== Rattus norvegicus Serine threonine kinase 31 (Stk31) [A0A0G2JWJ2] ==

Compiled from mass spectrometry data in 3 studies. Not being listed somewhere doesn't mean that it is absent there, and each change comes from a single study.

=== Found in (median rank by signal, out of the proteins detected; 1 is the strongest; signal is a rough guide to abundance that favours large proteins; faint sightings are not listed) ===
* spermatocytes — no. 150 of 4300 (1 study)
* spermatids — no. 420 of 4200 (1 study)
* Sertoli cells — no. 870 of 4400 (1 study)
* testis — no. 1100 of 4400 (2 studies, 940 to 1300)

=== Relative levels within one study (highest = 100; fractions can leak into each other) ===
* testis 100

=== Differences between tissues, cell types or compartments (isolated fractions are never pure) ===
* testis vs kidney — Rattus norvegicus — quantified only in testis (n=4)